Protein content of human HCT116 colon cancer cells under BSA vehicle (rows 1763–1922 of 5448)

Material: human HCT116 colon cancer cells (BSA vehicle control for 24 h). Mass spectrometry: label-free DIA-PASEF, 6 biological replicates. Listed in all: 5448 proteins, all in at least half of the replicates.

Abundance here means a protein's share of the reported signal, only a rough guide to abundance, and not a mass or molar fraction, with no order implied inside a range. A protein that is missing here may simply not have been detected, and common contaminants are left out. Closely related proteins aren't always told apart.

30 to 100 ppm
AARSD1 Alanyl-tRNA editing protein Aarsd1
ABCD3 ATP-binding cassette sub-family D member 3
ACTL6A Actin-like protein 6A
AGL Glycogen debranching enzyme
AK1 Adenylate kinase isoenzyme 1
ANKHD1 Ankyrin repeat and KH domain-containing protein 1
ARHGAP17 Rho GTPase-activating protein 17
ARL2 ADP-ribosylation factor-like protein 2
ATP6V1B2 V-type proton ATPase subunit B, brain isoform
BDH1 D-beta-hydroxybutyrate dehydrogenase, mitochondrial
BROX BRO1 domain-containing protein BROX
C11orf68 UPF0696 protein C11orf68
CBFB Core-binding factor subunit beta
CCDC6 Coiled-coil domain-containing protein 6
CCDC86 Coiled-coil domain-containing protein 86
CCNB2 G2/mitotic-specific cyclin-B2
CDC42 Cell division control protein 42 homolog
CDK5RAP3 CDK5 regulatory subunit-associated protein 3
CERS6 Ceramide synthase 6
CHD1L Chromodomain-helicase-DNA-binding protein 1-like
CLDN3 Claudin-3
CLPTM1 Putative lipid scramblase CLPTM1
CMTR1 Cap-specific mRNA (nucleoside-2'-O-)-methyltransferase 1
CPSF7 Cleavage and polyadenylation specificity factor subunit 7
CSNK1D Casein kinase I isoform delta
CSNK2A2 Casein kinase II subunit alpha'
CTBP1 C-terminal-binding protein 1
DARS2 Aspartate--tRNA ligase, mitochondrial
DCAF13 DDB1- and CUL4-associated factor 13
DDB2 DNA damage-binding protein 2
DFFA DNA fragmentation factor subunit alpha
DNAJC13 DnaJ homolog subfamily C member 13
DNPEP Aspartyl aminopeptidase
DOCK1 Dedicator of cytokinesis protein 1
DYNC1LI2 Cytoplasmic dynein 1 light intermediate chain 2
EED Polycomb protein EED
EIF1B/EIF1 Eukaryotic translation initiation factor 1b
EMC10 ER membrane protein complex subunit 10
EMC8 ER membrane protein complex subunit 8
ERAL1 GTPase Era, mitochondrial
ESYT1 Extended synaptotagmin-1
ETHE1 Persulfide dioxygenase ETHE1, mitochondrial
EXOSC5 Exosome complex component RRP46
F11R Junctional adhesion molecule A
FAM120A Constitutive coactivator of PPAR-gamma-like protein 1
FIP1L1 Pre-mRNA 3'-end-processing factor FIP1
FKBP9 Peptidyl-prolyl cis-trans isomerase FKBP9
GCLC Glutamate--cysteine ligase catalytic subunit
GIGYF2 GRB10-interacting GYF protein 2
GOLGB1 Golgin subfamily B member 1
GTF2F2 General transcription factor IIF subunit 2
GTF3C3 General transcription factor 3C polypeptide 3
HDHD5 Haloacid dehalogenase-like hydrolase domain-containing 5
HIP1R Huntingtin-interacting protein 1-related protein
HK2 Hexokinase-2
IGF2BP3 Insulin-like growth factor 2 mRNA-binding protein 3
INPPL1 Phosphatidylinositol 3,4,5-trisphosphate 5-phosphatase 2
IPO9 Importin-9
ISOC1 Isochorismatase domain-containing protein 1
ITPA Inosine triphosphate pyrophosphatase
IVD Isovaleryl-CoA dehydrogenase, mitochondrial
JAGN1 Protein jagunal homolog 1
JMJD6 Bifunctional arginine demethylase and lysyl-hydroxylase JMJD6
LIG1 DNA ligase 1
LMAN1 Protein ERGIC-53
LRBA Lipopolysaccharide-responsive and beige-like anchor protein
LRRFIP2 Leucine-rich repeat flightless-interacting protein 2
LSG1 Large subunit GTPase 1 homolog
LSM12 Protein LSM12
MAK16 Protein MAK16 homolog
MAP2K1 Dual specificity mitogen-activated protein kinase kinase 1
MARCKSL1 MARCKS-related protein
ME1 NADP-dependent malic enzyme
METAP1 Methionine aminopeptidase 1
MRPL18 Large ribosomal subunit protein uL18m
MRPL37 Large ribosomal subunit protein mL37
MRPL38 Large ribosomal subunit protein mL38
MRPL58 Large ribosomal subunit protein mL62
MRPS33 Small ribosomal subunit protein mS33
MRRF Ribosome-recycling factor, mitochondrial
MSH2 DNA mismatch repair protein Msh2
MVD Diphosphomevalonate decarboxylase
NAA25 N-alpha-acetyltransferase 25, NatB auxiliary subunit
NAA30 N-alpha-acetyltransferase 30
NDUFB1 NADH dehydrogenase [ubiquinone] 1 beta subcomplex subunit 1
NDUFB3 NADH dehydrogenase [ubiquinone] 1 beta subcomplex subunit 3
NDUFV3 NADH dehydrogenase [ubiquinone] flavoprotein 3, mitochondrial
NMD3 60S ribosomal export protein NMD3
NT5C2 Cytosolic purine 5'-nucleotidase
NT5DC1 5'-nucleotidase domain-containing protein 1
NUBP1 Cytosolic Fe-S cluster assembly factor NUBP1
NUP50 Nuclear pore complex protein Nup50
PCMT1 Protein-L-isoaspartate(D-aspartate) O-methyltransferase
PDIA5 Protein disulfide-isomerase A5
PDPR Pyruvate dehydrogenase phosphatase regulatory subunit, mitochondrial
PFDN5 Prefoldin subunit 5
PHACTR4 Phosphatase and actin regulator 4
PLCG1 1-phosphatidylinositol 4,5-bisphosphate phosphodiesterase gamma-1
PNPT1 Polyribonucleotide nucleotidyltransferase 1, mitochondrial
PODXL Podocalyxin
PPCS Phosphopantothenate--cysteine ligase
PPIF Peptidyl-prolyl cis-trans isomerase F, mitochondrial
PPP1R12A Protein phosphatase 1 regulatory subunit 12A
PPP6C Serine/threonine-protein phosphatase 6 catalytic subunit
PRAF2 PRA1 family protein 2
PRIM1 DNA primase small subunit
PRKAA1 5'-AMP-activated protein kinase catalytic subunit alpha-1
PRP4K Serine/threonine-protein kinase PRP4 homolog
PSPH Phosphoserine phosphatase
RBM15 RNA-binding protein 15
RBM3 RNA-binding protein 3
RNMT mRNA cap guanine-N(7) methyltransferase
RRP1B Ribosomal RNA processing protein 1 homolog B
RTRAF RNA transcription, translation and transport factor protein
RWDD4 RWD domain-containing protein 4
S100A16 Protein S100-A16
SEH1L Nucleoporin SEH1
SKIC8 Superkiller complex protein 8
SMC2 Structural maintenance of chromosomes protein 2
SMC3 Structural maintenance of chromosomes protein 3
SNRPF Small nuclear ribonucleoprotein F
SNX3 Sorting nexin-3
SNX5 Sorting nexin-5
SNX9 Sorting nexin-9
SPTLC2 Serine palmitoyltransferase 2
SQSTM1 Sequestosome-1
STAG2 Cohesin subunit SA-2
STEEP1 STING ER exit protein
SUCLA2 Succinate--CoA ligase [ADP-forming] subunit beta, mitochondrial
SUPT5H Transcription elongation factor SPT5
SYAP1 Synapse-associated protein 1
SYF2 Pre-mRNA-splicing factor SYF2
TACO1 Translational activator of cytochrome c oxidase 1
TBCC Tubulin-specific chaperone C
TBRG4 FAST kinase domain-containing protein 4
TCF25 Ribosome quality control complex subunit TCF25
THUMPD3 tRNA (guanine(6)-N(2))-methyltransferase THUMP3
TIGAR Fructose-2,6-bisphosphatase TIGAR
TMED8 Protein TMED8
TNPO3 Transportin-3
TOP2A DNA topoisomerase 2-alpha
TRIM72 Tripartite motif-containing protein 72
TTC19 Tetratricopeptide repeat protein 19, mitochondrial
TXLNG Gamma-taxilin
TYMS Thymidylate synthase
UBE4A Ubiquitin conjugation factor E4 A
UBFD1 Ubiquitin domain-containing protein UBFD1
UBLCP1 Ubiquitin-like domain-containing CTD phosphatase 1
UBR2 E3 ubiquitin-protein ligase UBR2
UCK2 Uridine-cytidine kinase 2
UFC1 Ubiquitin-fold modifier-conjugating enzyme 1
UROD Uroporphyrinogen decarboxylase
USP48 Ubiquitin carboxyl-terminal hydrolase 48
UTP20 Small subunit processome component 20 homolog
VPS16 Vacuolar protein sorting-associated protein 16 homolog
WAPL Wings apart-like protein homolog
WBP4 WW domain-binding protein 4
WDR18 WD repeat-containing protein 18
XPC DNA repair protein complementing XP-C cells
XPO5 Exportin-5